# obg (GTPase Obg), Staphylococcus aureus

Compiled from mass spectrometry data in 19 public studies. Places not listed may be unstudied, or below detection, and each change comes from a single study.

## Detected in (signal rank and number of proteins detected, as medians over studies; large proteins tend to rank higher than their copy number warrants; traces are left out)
* cultured cells  #310 of 1400 (19 studies, middle half 260 to 370)

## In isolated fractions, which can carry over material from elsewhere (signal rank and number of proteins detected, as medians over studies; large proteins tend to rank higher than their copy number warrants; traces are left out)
* cultured cells, cell surface  #150 of 750 (1 study)

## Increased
* Staphylococcus aureus JE2 (MRSA) cultures grown on agar | growth on bovine serum vs growth on BHI | 1.7× (n=5)
* Staphylococcus aureus JE2 (MRSA) cultures grown on agar | growth in milk vs growth on BHI | 2.7× (n=5)
* Staphylococcus aureus JE2 (MRSA) cultures grown on agar | growth in milk vs growth on bovine serum | 1.7× (n=5)

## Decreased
* secreted proteins from Staphylococcus aureus USA300 LAC cultures grown in TSB | 6 h vs 3 h of growth | 1.8× (n=4)

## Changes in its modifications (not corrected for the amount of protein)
* Y188 phosphorylation (Q2FXT1): Staphylococcus aureus cultures exposed to acidic DMEM | stp deletion vs wild type | quantified only in wild type (n=4)